## alpha-CMBHC glucuronide

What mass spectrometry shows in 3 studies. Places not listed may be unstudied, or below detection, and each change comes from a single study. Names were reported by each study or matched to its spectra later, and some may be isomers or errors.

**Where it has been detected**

- blood plasma (Homo sapiens) | 1 study
- cecum (Mus musculus with Escherichia coli) | 1 study
- proximal small intestine contents (Mus musculus) | 1 study
- mid small intestine contents (Mus musculus) | 1 study
- distal small intestine contents (Mus musculus) | 1 study

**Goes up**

- amoxicillin vs vehicle, in luminal contents of the cecum of C57BL/6 mice: 7.8× (n=6)
- amoxicillin vs vehicle, in luminal contents of the colon of C57BL/6 mice: 5.2× (n=5)